**Putative DnaJ (C4B63_17g216), Trypanosoma cruzi**

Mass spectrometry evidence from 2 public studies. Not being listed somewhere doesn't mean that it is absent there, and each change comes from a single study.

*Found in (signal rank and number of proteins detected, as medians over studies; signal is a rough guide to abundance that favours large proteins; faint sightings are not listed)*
- trypomastigotes  #670 of 2300 (1 study)
- cultured cells  #1200 of 3200 (1 study)
- cultured cells (Trypanosoma cruzi with Rattus norvegicus)  #1500 of 3100 (1 study)

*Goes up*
- Trypanosoma cruzi Sylvio X10 metacyclic trypomastigotes purified from culture vs Trypanosoma cruzi Sylvio X10 epimastigotes from axenic culture; metacyclic trypomastigotes vs epimastigotes: 2.7x (n=4)
- Trypanosoma cruzi Sylvio X10 cell culture-derived trypomastigotes from infected H9-C2 cardiomyocyte cultures vs Trypanosoma cruzi Sylvio X10 epimastigotes from axenic culture; cell-derived trypomastigotes vs epimastigotes: 1.5x (n=4)